# A0A3Q3A4C6 – Uncharacterized protein in Gallus gallus

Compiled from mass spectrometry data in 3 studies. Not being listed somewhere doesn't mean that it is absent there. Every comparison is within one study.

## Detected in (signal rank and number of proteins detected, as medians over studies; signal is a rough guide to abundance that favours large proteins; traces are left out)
* breast muscle; no. 50 of 1300 (1 study)
* chondrogenic micromass culture; no. 2700 of 5900 (1 study)

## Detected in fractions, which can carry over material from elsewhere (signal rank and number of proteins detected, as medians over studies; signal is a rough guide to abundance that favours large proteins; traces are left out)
* pectoralis major muscle, sarcoplasmic reticulum; no. 250 of 1700 (1 study)